## TG 22:5_38:4

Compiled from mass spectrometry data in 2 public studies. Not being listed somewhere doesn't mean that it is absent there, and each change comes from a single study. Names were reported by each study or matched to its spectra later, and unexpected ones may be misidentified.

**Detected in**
- liver (Mus musculus) [1 study]
- liver tumor (Mus musculus) [1 study]

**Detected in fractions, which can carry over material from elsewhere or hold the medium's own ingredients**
- SH-SY5Y cells, endolysosomes (Homo sapiens) [1 study]

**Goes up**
- high fat diet vs control diet, both PBS injected — liver of adult male C57BL/6N mice — 8.2× (n=4)
- tumor vs adjacent liver, high fat diet with diethylnitrosamine — hepatocellular carcinoma tumor tissue of adult male C57BL/6N mice vs liver of adult male C57BL/6N mice — 3.1× (n=4)